## P0003E08.2-1, Os01g0663800 protein in Oryza sativa

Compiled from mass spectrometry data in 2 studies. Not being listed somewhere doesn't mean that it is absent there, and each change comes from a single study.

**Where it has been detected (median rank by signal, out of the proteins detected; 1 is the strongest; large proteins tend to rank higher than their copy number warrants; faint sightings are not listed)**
* leaf [no. 3000 of 7700 (2 studies, 2900 to 3000)]
* seed [no. 4100 of 6000 (1 study)]

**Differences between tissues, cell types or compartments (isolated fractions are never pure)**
* seed vs leaf — Oryza sativa — 2.1-fold lower (n=3)